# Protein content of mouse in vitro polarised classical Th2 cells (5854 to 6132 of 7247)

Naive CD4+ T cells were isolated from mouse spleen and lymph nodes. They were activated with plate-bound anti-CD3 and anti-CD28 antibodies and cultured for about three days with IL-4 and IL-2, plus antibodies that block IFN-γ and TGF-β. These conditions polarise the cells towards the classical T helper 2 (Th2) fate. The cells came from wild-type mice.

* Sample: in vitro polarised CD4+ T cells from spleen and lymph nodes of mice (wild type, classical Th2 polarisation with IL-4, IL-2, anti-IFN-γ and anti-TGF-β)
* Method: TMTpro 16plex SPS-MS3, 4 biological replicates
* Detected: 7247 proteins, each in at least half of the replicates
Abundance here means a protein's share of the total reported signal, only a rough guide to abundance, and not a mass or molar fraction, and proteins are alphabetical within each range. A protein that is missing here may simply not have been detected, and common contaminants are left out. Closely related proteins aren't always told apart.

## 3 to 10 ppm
RIKEN cDNA 2700097O09 gene (2700097O09Rik); Phospholipid-transporting ATPase ABCA3 (Abca3); Lysosomal cobalamin transporter ABCD4 (Abcd4); Tyrosine-protein kinase ABL1 (Abl1); BRCA1-A complex subunit Abraxas 1 (Abraxas1); Acyl-CoA dehydrogenase family member 10 (Acad10); 1-aminocyclopropane-1-carboxylate synthase-like protein 1 (Accs); Acetyl-coenzyme A synthetase 2-like, mitochondrial (Acss1); Apoptosis-enhancing nuclease (Aen); Arf-GAP domain and FG repeat-containing protein 2 (Agfg2); Axin interactor, dorsalization-associated protein (Aida); LIM domain-containing protein ajuba (Ajuba); Cytosolic 10-formyltetrahydrofolate dehydrogenase (Aldh1l1); AMP deaminase 3 (Ampd3); Angiopoietin-related protein 2 (Angptl2); Ankyrin repeat domain-containing protein 46 (Ankrd46); Ankyrin repeat domain 50 (Ankrd50); MICOS complex subunit Mic26 (Apoo); Rho GTPase-activating protein 21 (Arhgap21); Armadillo-like helical domain-containing protein 3 (Armh3); Ankyrin repeat and SOCS box protein 2 (Asb2); Asnsd1 upstream reading frame (Asdurf); BAG family molecular chaperone regulator 3 (Bag3); Bromo adjacent homology domain-containing 1 protein (Bahd1); B-cell CLL/lymphoma 7 protein family member B (Bcl7b); Biogenesis of lysosome-related organelles complex 1 subunit 4 (Bloc1s4).
Transcription factor IIIB 90 kDa subunit (Brf1); Mitotic checkpoint serine/threonine-protein kinase BUB1 (Bub1); Probable cysteine--tRNA ligase, mitochondrial (Cars2); Peripheral plasma membrane protein CASK (Cask); Coiled-coil domain-containing protein 186 (Ccdc186); Coiled-coil domain-containing protein 77 (Ccdc77); Coiled-coil domain-containing protein 85C (Ccdc85c); Centriolar coiled-coil protein of 110 kDa (Ccp110); H-2 class II histocompatibility antigen gamma chain (Cd74); Cell division cycle protein 20 homolog (Cdc20); Mitochondrial tRNA methylthiotransferase CDK5RAP1 (Cdk5rap1); Centromere protein P (Cenpp); Centromere protein X (Cenpx); Centrosomal protein of 44 kDa (Cep44); Ceramide synthase 2 (Cers2); Cyclic GMP-AMP synthase (Cgas); Carbohydrate sulfotransferase 12 (Chst12); Corepressor interacting with RBPJ 1 (Cir1); Dual specificity protein kinase CLK1 (Clk1); E3 ubiquitin-protein ligase COP1 (Cop1); Cytochrome c oxidase subunit 6C (Cox6c); Carboxypeptidase D (Cpd); Death domain-containing protein CRADD (Cradd); Cysteine-rich protein 1 (Crip1); CREB-regulated transcription coactivator 3 (Crtc3); Cysteine and glycine-rich protein 2 (Csrp2).
Protein CutA (Cuta); Disabled homolog 2-interacting protein (Dab2ip); DALR anticodon-binding domain-containing protein 3 (Dalrd3); Phospholipase DDHD1 (Ddhd1); Epithelial discoidin domain-containing receptor 1 (Ddr1); GATOR1 complex protein DEPDC5 (Depdc5); Derlin-2 (Derl2); Decreased expression in renal and prostate cancer protein (Derpc); Dehydrogenase/reductase SDR family member 11 (Dhrs11); Divergent protein kinase domain 2A (Dipk2a); Dixin (Dixdc1); Disks large homolog 4 (Dlg4); Deoxyribonuclease-2-alpha (Dnase2); Protein DOP1A (Dop1a); Dual specificity protein phosphatase 3 (Dusp3); Dual specificity protein phosphatase 4 (Dusp4); ELL-associated factor 1 (Eaf1); Endothelin-converting enzyme 1 (Ece1); Pikachurin (Egflam); ETS domain-containing protein Elk-4 (Elk4); Structure-specific endonuclease subunit EME1 (Eme1); EMILIN-1 (Emilin1); Ectonucleotide pyrophosphatase/phosphodiesterase family member 1 (Enpp1); Bis(5'-adenosyl)-triphosphatase enpp4 (Enpp4); Ectonucleoside triphosphate diphosphohydrolase 4 (Entpd4); ETS domain-containing transcription factor ERF (Erf).
Endoplasmic reticulum-Golgi intermediate compartment protein 2 (Ergic2); Espin (Espn); Coagulation factor XIII A chain (F13a1); Protein FAM185A (Fam185a); Uncharacterized protein FAM241A (Fam241a); Phenylalanine--tRNA ligase, mitochondrial (Fars2); F-box only protein 4 (Fbxo4); Ferredoxin-2, mitochondrial (Fdx2); FERRY endosomal RAB5 effector complex subunit 3 (Ferry3); Fibroblast growth factor 2 (Fgf2); Polyphosphoinositide phosphatase (Fig4); FIGNL1-interacting regulator of recombination and mitosis (Firrm); Forkhead box protein J3 (Foxj3); Tissue alpha-L-fucosidase (Fuca1); G2/M phase-specific E3 ubiquitin-protein ligase (G2e3); Galactose-1-phosphate uridylyltransferase (Galt); GATA zinc finger domain-containing protein 1 (Gatad1); Glutaryl-CoA dehydrogenase, mitochondrial (Gcdh); Flap endonuclease GEN homolog 1 (Gen1); Gamma-glutamyl hydrolase (Ggh); Geranylgeranyl pyrophosphate synthase (Ggps1); Glutathione hydrolase 7 (Ggt7); Guanine nucleotide-binding protein subunit beta-like protein 1 (Gnb1l); N-acetylglucosamine-1-phosphotransferase subunits alpha/beta (Gnptab); N-acetylglucosamine-1-phosphotransferase subunit gamma (Gnptg); Golgi reassembly-stacking protein 1 (Gorasp1).
Golgi SNAP receptor complex member 1 (Gosr1); GTP-binding protein 8 (Gtpbp8); Hydroxyacylglutathione hydrolase-like protein (Haghl); Polyamine deacetylase HDAC10 (Hdac10); Adenosine 5'-monophosphoramidase HINT2 (Hint2); Transcription factor HIVEP2 (Hivep2); Homeodomain-only protein (Hopx); Heparan sulfate 2-O-sulfotransferase 1 (Hs2st1); Inhibitor of nuclear factor kappa-B kinase-interacting protein (Ikbip); Interleukin-27 receptor subunit alpha (Il27ra); Protein IMPACT (Impact); Importin-13 (Ipo13); Interferon regulatory factor 9 (Irf9); Interferon-stimulated gene 20 kDa protein (Isg20); Integrin alpha-5 (Itga5); Centromere protein R (Itgb3bp); Inositol 1,4,5-trisphosphate receptor-interacting protein-like 1 (Itpripl1); Transcription factor Jun (Jun); KAT8 regulatory NSL complex subunit 2 (Kansl2); Uncharacterized protein KIAA2013 (Kiaa2013); Kinesin-like protein KIFC1 (Kifc1); Centrosomal protein kizuna (Kiz); N-lysine methyltransferase KMT5A (Kmt5a); Leukocyte receptor cluster member 1 homolog (Leng1); Phospholysine phosphohistidine inorganic pyrophosphate phosphatase (Lhpp); Lipoyl amidotransferase LIPT1, mitochondrial (Lipt1).
VIP36-like protein (Lman2l); Serine/threonine-protein kinase LMTK2 (Lmtk2); Volume-regulated anion channel subunit LRRC8A (Lrrc8a); Macoilin (Maco1); Mitochondrial assembly of ribosomal large subunit protein 1 (Malsu1); Mitogen-activated protein kinase 12 (Mapk12); Microtubule-associated serine/threonine-protein kinase 2 (Mast2); MAP3K12-binding inhibitory protein 1 (Mbip); Membrane-bound glycerophospholipid O-acyltransferase 2 (Mboat2); Myelin basic protein (Mbp); Guanine nucleotide exchange factor DBS (Mcf2l); Protein MCM10 homolog (Mcm10); Methyltransferase like 27 (Mettl27); rRNA N(6)-adenosine-methyltransferase METTL5 (Mettl5); Protein-L-histidine N-pros-methyltransferase (Mettl9); Sodium-dependent lysophosphatidylcholine symporter 1 (Mfsd2a); Major facilitator superfamily domain-containing protein 6 (Mfsd6); MICOS complex subunit Mic10 (Micos10); Multiple inositol polyphosphate phosphatase 1 (Minpp1); Max-like protein X (Mlx); Cobalamin trafficking protein CblD (Mmadhc); Max-binding protein MNT (Mnt); MOB kinase activator 3A (Mob3a); Molybdenum cofactor biosynthesis protein 1 (Mocs1); 55 kDa erythrocyte membrane protein (Mpp1); MAGUK p55 subfamily member 2 (Mpp2).
Large ribosomal subunit protein mL42 (Mrpl42); Large ribosomal subunit protein mL43 (Mrpl43); Large ribosomal subunit protein mL66 (Mrps18a); Mitochondrial carrier homolog 1 (Mtch1); Mitochondrial ribosome-associated GTPase 2 (Mtg2); Mitochondrial translation release factor in rescue (Mtrfr); Mitochondrial ubiquitin ligase activator of NFKB 1 (Mul1); Mitotic-spindle organizing protein 2 (Mzt2); NCK-interacting protein with SH3 domain (Nckipsd); NADPH-dependent diflavin oxidoreductase 1 (Ndor1); NADH dehydrogenase [ubiquinone] 1 beta subcomplex subunit 4 (Ndufb4); Nebulin (Neb); Endonuclease 8-like 3 (Neil3); Serine/threonine-protein kinase Nek3 (Nek3); Serine/threonine-protein kinase Nek6 (Nek6); Neuroepithelial cell-transforming gene 1 protein (Net1); Sialidase-1 (Neu1); Protein NipSnap homolog 2 (Nipsnap2); Nicotinamide/nicotinic acid mononucleotide adenylyltransferase 3 (Nmnat3); Non-structural maintenance of chromosomes element 4 (Nsmce4a); P2R1A-PPP2R2A-interacting phosphatase regulator 1 (Pabir1); Phosphofurin acidic cluster sorting protein 2 (Pacs2); Polycomb group RING finger protein 2 (Pcgf2); Pleckstrin homology-like domain family B member 1 (Phldb1); Phosphatidylinositol-4-phosphate 3-kinase catalytic subunit type 2 beta (Pik3c2b); Phosphatidylinositol 4-phosphate 5-kinase type-1 gamma (Pip5k1c).
Plastin-3 (Pls3); DNA polymerase lambda (Poll); DNA-directed RNA polymerase III subunit RPC8 (Polr3h); Serine/threonine-protein phosphatase PP1-gamma catalytic subunit (Ppp1cc); Protein phosphatase 1 regulatory subunit 35 (Ppp1r35); Polypyrimidine tract-binding protein 2 (Ptbp2); Tyrosine-protein phosphatase non-receptor type 5 (Ptpn5); Ras-related protein Rab-4A (Rab4a); Cell cycle checkpoint protein RAD17 (Rad17); Probable RNA-binding protein 18 (Rbm18); Roquin-2 (Rc3h2); Receptor expression-enhancing protein 1 (Reep1); Retroelement silencing factor 1 (Resf1); RAB6A-GEF complex partner protein 2 (Rgp1); 2-iminobutanoate/2-iminopropanoate deaminase (Rida); E3 ubiquitin-protein ligase RING1 (Ring1); Rho family-interacting cell polarization regulator 1 (Ripor1); Ribonuclease H1 (Rnaseh1); E3 ubiquitin ligase Rnf121 (Rnf121); E3 ubiquitin-protein ligase RNF216 (Rnf216); RING-box protein 2 (Rnf7); Putative RNA polymerase II subunit B1 CTD phosphatase Rpap2 (Rpap2); Ribosomal protein S6 kinase delta-1 (Rps6kc1); Reticulon-1 (Rtn1); Protein RUFY3 (Rufy3); Runt-related transcription factor 1 (Runx1).
Ribitol-5-phosphate xylosyltransferase 1 (Rxylt1); RING1 and YY1-binding protein (Rybp); Protein SCAI (Scai); Secretory carrier-associated membrane protein 4 (Scamp4); Sharpin (Sharpin); Sialate O-acetylesterase (Siae); Serine/threonine-protein kinase SIK2 (Sik2); SLAM family member 6 (Slamf6); Monocarboxylate transporter 10 (Slc16a10); Solute carrier family 25 member 32 (Slc25a32); Mitochondrial outer membrane protein SLC25A46 (Slc25a46); Schlafen family member 5 (Slfn5); Protein-lysine N-methyltransferase SMYD4 (Smyd4); snRNA-activating protein complex subunit 1 (Snapc1); Snurportin-1 (Snupn); Transcription factor Sp1 (Sp1); Signal peptidase complex subunit 3 (Spcs3); Protein SSXT (Ss18); Single stranded DNA binding protein 4 (Ssbp4); Synaptojanin-2 (Synj2); Transcriptional adapter (Tada2b); Transcription initiation factor TFIID subunit 10 (Taf10); Tudor domain-containing protein 7 (Tdrd7); Tyrosine-protein kinase Tec (Tec); Acyl-coenzyme A thioesterase THEM4 (Them4); Mitochondrial import inner membrane translocase subunit Tim10 B (Timm10b).
Mitochondrial import inner membrane translocase subunit Tim17-A (Timm17a); Transmembrane emp24 domain-containing protein 3 (Tmed3); Protein TMED8 (Tmed8); Putative divalent cation/proton antiporter TMEM165 (Tmem165); Transmembrane protein 181A (Tmem181a); Transmembrane protein 19 (Tmem19); Transmembrane protein 254 (Tmem254); Trophoblast glycoprotein (Tpbg); E3 ubiquitin ligase TRAF3IP2 (Traf3ip2); TNF receptor-associated factor 4 (Traf4); Triple functional domain protein (Trio); tRNA (adenine(37)-N6)-methyltransferase (Trmo); Tetratricopeptide repeat protein 7A (Ttc7a); Tetratricopeptide repeat protein 7B (Ttc7b); Dolichyl-diphosphooligosaccharide--protein glycosyltransferase subunit TUSC3 (Tusc3); Thioredoxin reductase 3 (Txnrd3); tRNA wybutosine-synthesizing protein 3 homolog (Tyw3); Ubiquitin-conjugating enzyme E2 T (Ube2t); Ubiquitin-protein ligase E3B (Ube3b); Ceramide glucosyltransferase (Ugcg); Uridine phosphorylase 1 (Upp1); Ubiquitin carboxyl-terminal hydrolase 32 (Usp32); Ubiquitin carboxyl-terminal hydrolase 45 (Usp45); Ubiquitin carboxyl-terminal hydrolase 53 (Usp53); U3 small nucleolar RNA-associated protein 14 homolog B (Utp14b); Vacuolar protein sorting-associated protein 37B (Vps37b).
Actin nucleation-promoting factor WASL (Wasl); WASP homolog-associated protein with actin, membranes and microtubules (Whamm); Telomerase Cajal body protein 1 (Wrap53); Xanthine dehydrogenase/oxidase (Xdh); DNA repair protein complementing XP-A cells homolog (Xpa); Protein YIPF5 (Yipf5); Zinc finger and BTB domain-containing protein 25 (Zbtb25); Zinc finger protein 446 (Zfp446); KRAB-containing zinc-finger protein KRAZ1 (Zfp53); Zinc finger protein 748 (Zfp748); Zinc finger protein 777 (Zfp777); Zinc finger protein 948 (Zfp948); 5'-3' DNA helicase ZGRF1 (Zgrf1); Zinc finger protein with KRAB and SCAN domains 1 (Zkscan1); Zinc finger MYM-type protein 5 (Zmym5); Zinc finger protein 277 (Znf277); E3 SUMO-protein ligase ZNF451 (Znf451); Znf512b; Zinc finger protein 691 (Znf691).